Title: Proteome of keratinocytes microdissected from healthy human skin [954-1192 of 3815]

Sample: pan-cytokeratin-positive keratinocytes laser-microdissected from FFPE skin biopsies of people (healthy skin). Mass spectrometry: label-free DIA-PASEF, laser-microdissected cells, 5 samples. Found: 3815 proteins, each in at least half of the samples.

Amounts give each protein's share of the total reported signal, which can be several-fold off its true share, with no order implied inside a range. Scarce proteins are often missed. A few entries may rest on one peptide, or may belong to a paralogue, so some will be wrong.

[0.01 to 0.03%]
AARS1; ACAD9; ACIN1; ACOX1; ADSS2; AFG3L2; AHCYL2; AIMP1; ALDOC; ANK3; ANKRD22; AP1B1; AP2S1.
APMAP; ATP2A2; ATP6V1E1; BAIAP2; BCAP31; BCLAF1; BLM; BUB3; BZW2; CAD; CCAR1; CCDC6; CD1D.
CDC5L; CHCHD3; CHMP3; CNP; COL18A1; COLEC12; COPB1; CXADR; CYC1; CYCS; DCTN3; DDB2; DDOST.
DDX46; DDX6; DEK; DGKA; DMKN; DPP3; DPY30; DR1; DSC2; DSG2; DYNLRB1; ECHDC1; EFTUD2.
EIF2S3; ENSA; FABP3; FAM83B; FARSA; FASN; FKBP1A; FLG; FTH1; FXR1; GALK1; GAR1; GART.
GATM; GLS2; GLTP; GM2A; GMFB; GMPS; GNA11; GNA13; GNAI1; GPC1; GPD1L; GPD2; GRB2.
GSPT1; GTF2I; GTPBP1; GUK1; HDHD3; HDLBP; HMGN2; IDH3G; IGKC; IGLV3-9; IL1RN; INPP1; ISOC2.
ITGA2; ITGB6; JPT2; KIF2A; KIF5B; LAMB3; LARS1; LETM1; LIMA1; LMAN2; LNPEP; LRBA; LSM6.
LSM8; MACF1; MAGOH/MAGOHB; MCM5; MCM7; MECP2; MRI1; MRRF; MTPN; NAMPT; NAPA; NCKAP1; NDUFA10.
NDUFA2; NDUFA7; NDUFB2; NDUFS2; NDUFS3; NHERF1; NIPSNAP2; NNT; NOLC1; NSF; NSUN2; NUTF2; OAT.
PCYT1A; PDAP1; PDCD10; PDCD6; PDHB; PDIA4; PDLIM2; PGD; PGRMC1; PIN1; PITHD1; PLA2G4F; POLR2B.
POSTN; PPP1CA; PPP1CB; PRELP; PREP; PRNP; PRPF8; PSAT1; PSMA2; PSMA6; PSMB3; PSMB8; PSMB9.
PSMC3; PSMD1; PSMD3; PTBP3; PTGS1; PUF60; PURA; RAB18; RAB2A; RAB5C; RAB6A; RALA; RANGAP1.
RBM8A; RHOG; RPA3; RPEL1/RPE; RPL29; RPL36A; RPL37; RPS12; RPS17; RRP12; RRS1; S100A9; SAA4.
SART3; SDHA; SEC31A; SEC61B; SEMA6D; SERPINA3; SERPINB8; SF3B6; SH3BP1; SNRNP200; SNRPA1; SNX12; SNX27.
SOD1; SON; SRM; SRP9; SSR1; SSRP1; ST13; STMN1; SUMO3/SUMO2; SYNGR2; TACC2; TBL3; TCEA1.
TECR; TF; TFAP2D; TIA1; TLN1; TMEM108; TMEM123; TMEM33; TOMM20; TOP1; TOP2B; TPBGL; TPD52.
TPR; TRAPPC3; TUBB3; TXNDC17; TYMP; U2AF1; U2AF2; UBL5; UFC1; UFL1; UPF1; USP14; USP7.
VANGL2; VTA1; WBP11; WIZ; XIRP2.